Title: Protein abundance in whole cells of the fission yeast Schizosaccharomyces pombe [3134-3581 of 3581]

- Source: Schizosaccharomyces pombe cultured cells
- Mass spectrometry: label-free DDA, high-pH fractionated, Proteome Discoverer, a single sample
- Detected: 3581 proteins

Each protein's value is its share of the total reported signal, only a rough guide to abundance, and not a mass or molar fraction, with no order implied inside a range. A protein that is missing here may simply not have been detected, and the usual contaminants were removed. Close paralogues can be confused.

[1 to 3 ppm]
Gene name,Description
ada2,SAGA complex subunit Ada2
adn3,Adhesion defective protein 3
alp1,Tubulin-folding cofactor D
alp4,Spindle pole body component alp4
arz1,GTPase-GDP dissociation stimulator arz1
atg1,Serine/threonine-protein kinase atg1
atg15,Putative lipase atg15
atg17,Autophagy-related protein 17
atg18,Autophagy-related protein 18
atg20,Autophagy-related protein 20
atp11,"Protein atp11, mitochondrial"
bir1,Chromosomal passenger complex protein bir1
bit61,Target of rapamycin complex 2 subunit bit61
bst1,GPI inositol-deacylase
bub1,Spindle assembly checkpoint serine/threonine-protein kinase bub1
cdc12,Cell division control protein 12
cgs2,"3',5'-cyclic-nucleotide phosphodiesterase"
cid1,Terminal uridylyltransferase cid1
cid14,Poly(A) RNA polymerase cid14
cid2,Protein MIX23
coa1,Cytochrome c oxidase assembly factor 1
cps3,Protein cps3
csn71,COP9 signalosome complex subunit 7
cta5,Cation-transporting ATPase 5
cut1,Separin
cwf16,Splicing factor YJU2
cwf26,Pre-mRNA-splicing factor cwf26
cwp1,Protein farnesyltransferase/geranylgeranyltransferase type-1 subunit alpha
dcn1,Defective in cullin neddylation protein 1
dhd1,Probable D-xylose 1-dehydrogenase (NADP(+))
din1,Decapping nuclease din1
dnf1,Phospholipid-transporting ATPase dnf1
dpb4,DNA polymerase epsilon subunit D
dre4,Pre-mRNA-splicing factor dre4
dsd1,Sphingolipid delta(4)-desaturase
ely5,Uncharacterized protein ely5
eso1,N-acetyltransferase eso1
eta2,DNA-binding protein eta2
etd1,Septation protein etd1
far11,Factor arrest protein 11
fil1,Transcription factor fil1
fmp46,"Putative redox protein fmp46, mitochondrial"
fnx2,Vacuolar membrane amino acid uptake transporter fnx2
for3,Formin-3
gal7,Galactose-1-phosphate uridylyltransferase
gcd1,Glucose-6-phosphate 1-dehydrogenase gcd1
gcn5,Histone acetyltransferase gcn5
gpc1,Glycerophosphocholine acyltransferase 1
gpi13,GPI ethanolamine phosphate transferase 3
gyp7,GTPase-activating protein gyp7
hfl1,Vacuole membrane protein hfl11
iba57,"Iron-sulfur cluster assembly factor IBA57, mitochondrial"
isa1,Iron-sulfur assembly protein 1
ist1,Vacuolar protein sorting-associated protein ist1
klp6,Kinesin-like protein 6
lsk1,CTD kinase subunit alpha
mdv1,Mitochondrial division protein 1
med6,Mediator of RNA polymerase II transcription subunit 6
mhr1,Large ribosomal subunit protein mL67
mid1,Anillin-related medial ring protein mid1
mis13,Kinetochore protein mis13
mok12,"Cell wall alpha-1,3-glucan synthase mok12"
msd1,"Aspartate--tRNA ligase, mitochondrial"
mug160,Ataxin-10 homolog
mug183,Meiotically up-regulated gene 183 protein
naf1,H/ACA ribonucleoprotein complex non-core subunit NAF1
new4,Uncharacterized protein new4
nse4,Non-structural maintenance of chromosome element 4
nuf2,Kinetochore protein nuf2
oma1,Mitochondrial metalloendopeptidase OMA1
opy1,Pleckstrin homology domain protein opy1
ort1,Mitochondrial ornithine transporter 1
P01133ups,Pro-Epidermal growth factor (EGF) (Chain 971-1023)
phx1,Homeobox transcription factor phx1
pi071,Uncharacterized protein C27B12.07
ppk26,PAN2-PAN3 deadenylation complex subunit pan3
prp18,Pre-mRNA-splicing factor 18
prp4,Serine/threonine-protein kinase prp4
psf3,DNA replication complex GINS protein psf3
pus2,tRNA pseudouridine synthase 2
pvg2,"Pyruvylated Gal-beta-1,3-epitope synthesis protein 2"
rad21,Cohesin subunit rad21
rad22,DNA repair and recombination protein rad22
rad60,DNA repair protein rad60
res2,Cell division cycle-related protein res2/pct1
rim20,pH-response regulator protein palA/rim20
rnh202,Ribonuclease H2 subunit B
rpc6,Probable DNA-directed RNA polymerase III subunit rpc6
rpo41,"DNA-directed RNA polymerase, mitochondrial"
rtp1,RNA polymerase II assembly factor rtp1
saf1,Protein saf1
sap49,Spliceosome-associated protein 49
scn1,Cut9-interacting protein scn1
sec74,Arf guanine nucleotide exchange factor sec74
set9,Histone-lysine N-methyltransferase set9
sfc1,Transcription factor tau subunit sfc1
sfk1,Protein sfk1
sgt1,Protein ecdysoneless homolog
shq1,Protein shq1
skh1,MAP kinase kinase skh1/pek1
slu7,Pre-mRNA-splicing factor slu7
smc5,Structural maintenance of chromosomes protein 5
snf5,SWI/SNF chromatin-remodeling complex subunit snf5
sol1,SWI/SNF chromatin-remodeling complex subunit sol1
SPAC11D3.17,Zinc finger protein C11D3.17
SPAC1782.03,Uncharacterized protein C1782.03
SPAC18B11.03c,Uncharacterized protein C18B11.03c
SPAC1B1.02c,Uncharacterized kinase C1B1.02c
SPAC222.17,Uncharacterized protein C222.17
SPAC227.15,Uncharacterized protein C227.15
SPAC22H10.11c,Uncharacterized protein C22H10.11c
SPAC23A1.16c,Putative RNA polymerase II subunit B1 CTD phosphatase rtr1
SPAC23C4.06c,UPF0665 family protein C23C4.06c
SPAC23H3.03c,Nitrogen permease regulator 2 homolog
SPAC29A4.17c,Uncharacterized protein C29A4.17c
SPAC30D11.01c,Uncharacterized family 31 glucosidase C30D11.01c
SPAC3A11.04,Seipin homolog
SPAC3H5.09c,UPF0648 protein C3H5.09c
SPAC4C5.03,Uncharacterized protein C4C5.03
SPAC4G8.03c,Pumilio domain-containing protein C4G8.03c
SPAC664.12c,"Succinate dehydrogenase assembly factor 1, mitochondrial"
SPAPB1A11.03,FMN-dependent alpha-hydroxy acid dehydrogenase PB1A11.03
SPBC119.18,Uncharacterized protein C119.18
SPBC1198.06c,"Putative mannan endo-1,6-alpha-mannosidase C1198.06c"
SPBC15C4.03,Uncharacterized Rab geranylgeranyltransferase C15C4.03
SPBC1685.05,PDZ domain-containing protein C1685.05
SPBC16C6.03c,Uncharacterized protein C16C6.03c
SPBC1734.10c,Uncharacterized protein C1734.10c
SPBC1778.09,TBC domain-containing protein C1778.09
SPBC17D1.05,Uncharacterized protein C17D1.05
SPBC19G7.18c,Uncharacterized protein C19G7.18c
SPBC21.03c,Uncharacterized protein C21.03c
SPBC215.06c,UPF0743 protein C215.06c
SPBC21C3.03,"ABC1 family protein C21C3.03, mitochondrial"
SPBC21H7.06c,Protein OPI10 homolog
SPBC23G7.10c,Putative NADPH dehydrogenase C23G7.10c
SPBC336.13c,Mitochondrial inner membrane protease subunit 2
SPBC365.08c,Uncharacterized derlin-like protein C365.08c
SPBC3H7.02,Probable sulfate permease C3H7.02
SPBC3H7.13,Uncharacterized protein C3H7.13
SPBC609.01,Uncharacterized ribonuclease C609.01
SPBC887.02,Uncharacterized chloride channel protein C887.02
SPBC887.08,Uncharacterized protein C887.08
SPBC887.13c,"Putative 3-oxoacyl-[acyl-carrier-protein] synthase, mitochondrial"
SPBP4H10.07,Uncharacterized RING finger protein P4H10.07
SPCC1020.13c,Probable phospholipase C1020.13c
SPCC330.07c,Uncharacterized MFS-type transporter C330.07c
SPCC548.05c,Uncharacterized RING finger protein C548.05c
SPCC584.03c,RanBD1 domain-containing protein C584.03c
SPCC594.06c,Vacuolar morphogenesis protein 7 homolog
SPCC613.07,Putative box C/D snoRNA protein SPCC613.07
SPCC622.15c,Uncharacterized protein C622.15c
SPCC70.06,SAC3 family protein 2
SPMIT.06,Uncharacterized 91 kDa protein in cob intron
sre1,Sterol regulatory element-binding protein 1
ste20,Target of rapamycin complex 2 subunit ste20
swc3,SWR1 complex subunit swc3
swd3,Set1 complex component swd3
tad3,tRNA-specific adenosine deaminase subunit tad3
tfa1,Transcription initiation factor IIE subunit alpha
tgs1,Trimethylguanosine synthase
tho5,THO complex subunit tho5
trm13,tRNA:m(4)X modification enzyme TRM13
trm7,tRNA (cytidine(32)/guanosine(34)-2'-O)-methyltransferase
tvp38,Golgi apparatus membrane protein tvp38
ubp4,Probable ubiquitin carboxyl-terminal hydrolase 4
ulp2,Ubiquitin-like-specific protease 2
vph2,Vacuolar ATPase assembly integral membrane protein vph2
vps41,Vacuolar protein sorting-associated protein 41
vps51,Vacuolar protein sorting-associated protein 51
yip12,Survival of motor neuron protein-interacting protein yip12

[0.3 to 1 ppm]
Gene name,Protein name
alp21,Cell polarity protein alp21
alp6,Spindle pole body component alp6
apc5,Anaphase-promoting complex subunit 5
arp6,Actin-like protein arp6
atg14,Autophagy-related protein 14
atg2,Autophagy-related protein 2
atp23,Mitochondrial inner membrane protease atp23
bdp1,Transcription factor TFIIIB component B''
bsd1,Probable metal homeostasis protein bsd1
bub3,Spindle assembly checkpoint protein bub3
cay1,Splicing factor cactin
cbf11,Transcription factor cbf11
cbf12,Transcription factor cbf12
cdc10,Start control protein cdc10
cdc7,Cell division control protein 7
cia1,Histone chaperone cia1
cid16,Caffeine-induced protein 16
coq12,NAD reductase coq12
cox18,"Cytochrome c oxidase assembly protein cox18, mitochondrial"
ctr5,Copper transport protein ctr5
cut12,Spindle pole body-associated protein cut12
cut20,Anaphase-promoting complex subunit 4
cut4,Anaphase-promoting complex subunit 1
cut7,Kinesin-like protein cut7
dak2,Dihydroxyacetone kinase 2
dcc1,Sister chromatid cohesion protein dcc1
dep1,Transcriptional regulatory protein dep1
dpb3,DNA polymerase epsilon subunit C
eaf7,Probable chromatin modification-related protein eaf7
efc25,Ras guanine nucleotide exchange factor efc25
eno102,Enolase 1-2
epl1,Enhancer of polycomb-like protein 1
epr1,ER-phagy receptor 1
fic1,Ingression protein fic1
frg1,Protein frg1
fta3,Inner kinetochore subunit fta3
gem7,Gem-associated protein 7 homolog
gid9,GID complex subunit 9
git1,Adenylate cyclase activation protein git1
gpi16,GPI transamidase component PIG-T homolog
guf1,"Translation factor guf1, mitochondrial"
gyp2,GTPase-activating protein gyp2
gyp3,GTPase-activating protein gyp3
hip3,Histone transcription regulator 3 homolog
hrb1,Serine/arginine (SR)-type shuttling mRNA binding protein
hrq1,ATP-dependent helicase hrq1
hsv2,SVP1-like protein 2
ire1,Sensor for unfolded proteins in the ER ire1
itr1,Myo-inositol transporter 1
klp1,Kinesin-like protein 1
klp3,Kinesin-like protein 3
lkh1,Dual specificity protein kinase lkh1
mad3,Mitotic spindle checkpoint component mad3
mde4,Monopolin complex subunit mde4
med11,Mediator of RNA polymerase II transcription subunit 11
med8,Mediator of RNA polymerase II transcription subunit 8
mei2,Meiosis protein mei2
mis14,Kinetochore protein mis14
mis6,Inner kinetochore subunit mis6
mlh1,Putative MutL protein homolog 1
mnl1,ER degradation-enhancing alpha-mannosidase-like protein 1
mrpl25,Large ribosomal subunit protein mL59
mrs2,Mitochondrial inner membrane magnesium transporter mrs2
msk1,"Lysine--tRNA ligase, mitochondrial"
msw1,"Tryptophan--tRNA ligase, mitochondrial"
mug113,Meiotically up-regulated gene 113 protein
mug151,Meiotically up-regulated gene 151 protein
mug174,Coilin
myh1,Adenine DNA glycosylase
nbs1,DNA repair and telomere maintenance protein nbs1
new13,Uncharacterized protein new13
nse3,Non-structural maintenance of chromosome element 3
O00762ups,"Ubiquitin-conjugating enzyme E2 C (Chain 1-179, N-terminal His tag)- Homo sapiens (Human)"
orc2,Origin recognition complex subunit 2
P51965ups,"Ubiquitin-conjugating enzyme E2 E1 (Chain 1-193, N terminal His tag)- Homo sapiens (Human)"
pdr1,ATP-binding cassette transporter pdr1
pet117,"Protein pet117, mitochondrial"
phd1,Histone deacetylase phd1
pic1,Inner centromere protein pic1
pik3,Phosphatidylinositol 3-kinase pik3
pkr1,V-type ATPase assembly factor pkr1
plc1,"1-phosphatidylinositol 4,5-bisphosphate phosphodiesterase 1"
pld1,Phospholipase D1
pli1,E3 SUMO-protein ligase pli1
pmp1,Tyrosine-protein phosphatase pmp1
pof11,F-box/WD repeat-containing protein pof11
pof14,F-box protein pof14
pof8,La-related protein 7 homolog
pos5,"NADH kinase pos5, mitochondrial"
ppk2,Protein kinase domain-containing protein ppk2
ppk34,Serine/threonine-protein kinase ppk34
ppr1,"Pentatricopeptide repeat-containing protein 1, mitochondrial"
ppr2,"Pentatricopeptide repeat-containing protein 2, mitochondrial"
prp38,Pre-mRNA-splicing factor 38
prz1,Transcriptional regulator prz1
pyp1,Tyrosine-protein phosphatase 1
rad32,Double-strand break repair protein rad32
rad4,S-M checkpoint control protein rad4
rad8,DNA repair protein rad8
rex3,RNA exonuclease 3
rft1,Man(5)GlcNAc(2)-PP-dolichol translocation protein RFT1
rgf2,Rho1 guanine nucleotide exchange factor 2
rgf3,Rho1 guanine nucleotide exchange factor 3
rhp26,DNA repair protein rhp26
rnh1,Ribonuclease H
rpb9,DNA-directed RNA polymerase II subunit RPB9
rpm1,"Exoribonuclease II, mitochondrial"
rsm1,mRNA export factor rsm1
saf4,Protein saf4
sde2,Splicing regulator sde2
see1,Protein-lysine N-methyltransferase efm4
sen34,Probable tRNA-splicing endonuclease subunit sen34
set3,SET domain-containing protein 3
sfc3,Transcription factor tau subunit sfc3
sfc4,Transcription factor tau subunit sfc4
sfc7,Transcription factor tau subunit sfc7
shf1,Small histone ubiquitination factor 1
sid1,Serine/threonine-protein kinase sid1
siw14,Inositol diphosphatase siw14
snt2,Lid2 complex component snt2
snu66,U4/U6.U5 tri-snRNP-associated protein snu66
sos7,Outer kinetochore KNL1 complex subunit sos7
SPAC11E3.02c,Uncharacterized protein C11E3.02c
SPAC11H11.03c,Smr domain-containing protein C11H11.03c
SPAC12B10.10,Uncharacterized protein C12B10.10
SPAC139.03,Uncharacterized transcriptional regulatory protein C139.03
SPAC1687.09,Increased rDNA silencing protein 4 homolog
SPAC17G8.12,Uncharacterized protein C17G8.12
SPAC18B11.02c,Pseudouridylate synthase C18B11.02c
SPAC19A8.02,Uncharacterized PH domain-containing protein C19A8.02
SPAC1D4.05c,Protein ERD1 homolog 2
SPAC20G4.05c,"Protein adenylyltransferase SelO, mitochondrial"
SPAC20H4.06c,Uncharacterized protein C20H4.06c
SPAC22E12.01,Uncharacterized transporter C22E12.01
SPAC22H10.04,Putative serine/threonine-protein phosphatase C22H10.04
SPAC23A1.07,Uncharacterized RING finger protein C23A1.07
SPAC24C9.04,Uncharacterized protein C24C9.04
SPAC25B8.19c,Zinc finger protein C25B8.19c
SPAC29A4.14c,Uncharacterized protein C29A4.14c
SPAC2F3.14c,WW domain-containing protein C2F3.14c
SPAC3G6.07,Uncharacterized protein C3G6.07
SPAC3H8.08c,Uncharacterized transcriptional regulatory protein C3H8.08c
SPAC4F8.11,Uncharacterized WD repeat-containing protein C4F8.11
SPAC4H3.04c,MEMO1 family protein C4H3.04c
SPAC589.03c,Uncharacterized protein C589.03c
SPAC5H10.05c,Uncharacterized protein C5H10.05c
SPAC607.02c,UPF0653 protein C607.02c
SPAC630.07c,Uncharacterized protein C630.07c
SPAP27G11.12,Hid-1 family protein P27G11.12
SPAP8A3.05,Uncharacterized GTP-binding protein P8A3.05
SPAPB17E12.12c,Uncharacterized mitochondrial carrier PB17E12.12c
SPAPB1A11.04c,Uncharacterized transcriptional regulatory protein PB1A11.04c
SPAPB1E7.08c,Uncharacterized MFS-type transporter PB1E7.08c
SPBC1198.01,Zinc-type alcohol dehydrogenase-like protein C1198.01
SPBC14C8.13,SRR1-like protein
SPBC1539.02,Meiotic chromosome segregation protein C1539.02
SPBC15D4.08c,Putative uncharacterized protein C15D4.08c
SPBC1685.04,Uncharacterized protein C1685.04
SPBC16G5.06,Uncharacterized protein C16G5.06
SPBC17D1.01,Uncharacterized protein C17D1.01
SPBC18E5.10,"NADH-ubiquinone oxidoreductase 51 kDa subunit homolog SPBC18E5.10, mitochondrial"
SPBC19C7.11,Putative anion/proton exchange transporter C19C7.11
SPBC20F10.02c,UPF0588 membrane protein C20F10.02c
SPBC211.05,Uncharacterized protein C211.05
SPBC23G7.14,Uncharacterized protein C23G7.14
SPBC25B2.08,Uncharacterized protein C25B2.08
SPBC29A10.10c,Uncharacterized ATP-dependent helicase C29A10.10c
SPBC354.09c,Inactive zinc metalloprotease C354.09c
SPBC3B9.05,Uncharacterized protein C3B9.05
SPBC3E7.09,Uncharacterized protein slp1
SPBC530.09c,Putative mannose 6-phosphate receptor-like protein C530.09c
SPBC530.11c,Uncharacterized transcriptional regulatory protein C530.11c
SPBC543.04,Nitrogen permease regulator 3-like protein
SPBC557.02c,Uncharacterized protein C557.02c
SPBC582.10c,Uncharacterized ATP-dependent helicase C582.10c
SPBC646.03,"Glutamyl-tRNA(Gln) amidotransferase subunit A, mitochondrial"
SPBC83.11,Putative transporter C83.11
SPCC1235.03,Smr domain-containing protein C1235.03
SPCC1442.04c,Reduced meiotic recombination protein C1442.04c
SPCC1739.07,Exosome complex protein C1739.07
SPCC24B10.19c,Uncharacterized protein C24B10.19c
SPCC285.05,Probable purine nucleoside permease C285.05
SPCC285.10c,SPRY domain-containing protein C285.10c
SPCC4B3.11c,Uncharacterized bolA-like protein C4B3.11c
SPCC4B3.13,Uncharacterized transporter C4B3.13
SPCC4G3.12c,Uncharacterized RING finger protein C4G3.12c
SPCC553.12c,Uncharacterized protein C553.12c
SPCC584.13,Uncharacterized amino-acid permease C584.13
SPCC584.15c,Arrestin domain-containing protein C584.15c
SPCC965.10,Uncharacterized transcriptional regulatory protein C965.10
spn7,Septin homolog spn7
spt3,SAGA complex subunit Spt3
spt8,SAGA complex subunit Spt8
ssb3,Replication factor A protein 3
ssl3,MAU2 chromatid cohesion factor homolog
swt1,Transcriptional protein swt1
tam5,Uncharacterized protein tam5
tea4,Tip elongation aberrant protein Tea4
tls1,Splicing factor tls1
trf1,Telomeric DNA-binding factor trf1
trs85-1,Transport protein particle subunit trs85-1
ubr1,E3 ubiquitin-protein ligase ubr1
upf3,Nonsense-mediated mRNA decay protein 3
urg1,Uracil-regulated protein 1
vas1,"Valine--tRNA ligase, mitochondrial"
vps1301,Intermembrane lipid transfer protein vps1301
vps8,Vacuolar protein sorting-associated protein 8
vrg4,GDP-mannose transporter
wsc1,Cell wall integrity and stress response component 1
xap5,FAM50 family protein C1020.12c
yox1,MBF complex negative regulatory component yox1
ypt4,GTP-binding protein ypt4
zfs1,Zinc finger protein zfs1

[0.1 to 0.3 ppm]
Gene,Protein
acr1,RNA polymerase I-specific transcription initiation factor RRN9 homolog
atg4,Probable cysteine protease atg4
atg7,Ubiquitin-like modifier-activating enzyme atg7
btb3,BTB/POZ domain-containing protein 3
cbp8,Cytochrome b translation regulator cbp8
cch1,Calcium-channel protein cch1
crb2,DNA repair protein crb2
exg1,"Glucan 1,3-beta-glucosidase 1"
fta4,Inner kinetochore subunit fta4
gpi3,Phosphatidylinositol N-acetylglucosaminyltransferase gpi3 subunit
hfi1,SAGA complex subunit Hfi1
hri2,Eukaryotic translation initiation factor 2-alpha kinase 2
hrr1,Helicase required for RNAi-mediated heterochromatin assembly 1
jmj3,Lid2 complex component jmj3
laf1,SWIRM domain-containing protein laf1
med22,Mediator of RNA polymerase II transcription subunit 22
mef2,"Ribosome-releasing factor 2, mitochondrial"
mmm1,Maintenance of mitochondrial morphology protein 1
mug122,Meiotically up-regulated gene 122 protein
nse5,Non-structural maintenance of chromosome element 5
nta1,Protein N-terminal amidase
nto1,Mst2 complex subunit nto1
par2,Serine/threonine-protein phosphatase 2A 56 kDa regulatory subunit delta 2 isoform
pfh1,ATP-dependent DNA helicase pfh1
php4,CCAAT-binding factor complex subunit php4
ptf2,Pdp3-interacting factor 2
rad13,DNA repair protein rad13
rav1,Regulator of V-ATPase in vacuolar membrane protein 1
rav2,Regulator of V-ATPase in vacuolar membrane protein 2
rhp54,DNA repair protein rhp54
rik1,Chromatin modification-related protein rik1
rrn11,RNA polymerase I-specific transcription initiation factor rrn11
rsa3,Ribosome assembly protein 3
sep1,Forkhead protein sep1
sld3,DNA replication regulator sld3
spa1,Ornithine decarboxylase antizyme
SPAC2F7.09c,Uncharacterized protein C2F7.09c
SPAC2F7.17,"Putative peptide chain release factor 1, mitochondrial"
SPAC3C7.07c,Arginyl-tRNA--protein transferase 1
SPAC3H8.05c,Uncharacterized protein C3H8.05c
SPAC6G10.10c,Uncharacterized protein C6G10.10c
SPAC922.03,Probable 1-aminocyclopropane-1-carboxylate deaminase
SPAP27G11.14c,Uncharacterized protein SPAP27G11.14c
SPAPB2B4.06,UPF0644 protein PB2B4.06
SPBC1346.03,Hid-1 family protein P19A11.07c
SPBC16E9.19,Uncharacterized protein C16E9.19
SPBC337.12,Zinc finger CCCH domain-containing protein C337.12
SPBC3B9.04,"Uncharacterized methyltransferase C3B9.04, mitochondrial"
SPBC530.15c,Uncharacterized MFS-type transporter C530.15c
SPBC543.05c,Putative transporter C543.05c
SPBC713.05,Uncharacterized WD repeat-containing protein C713.05
SPCC1827.07c,Protein SYG1 homolog
SPCC1919.07,Uncharacterized protein C1919.07
srw1,WD repeat-containing protein srw1
swd2,Set1 complex component swd2

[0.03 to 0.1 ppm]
Symbol,Protein
apc13,Anaphase-promoting complex subunit 13
azr1,5-azacytidine resistance protein azr1
laf2,SWIRM domain-containing protein laf2
pof15,F-box protein pof15
ppk16,Serine/threonine-protein kinase ppk16
sid4,Septation initiation protein sid4
SPAC1071.03c,Uncharacterized protein C1071.03c
SPAC30C2.07,Uncharacterized protein C30C2.07
SPCC594.04c,Uncharacterized protein C594.04c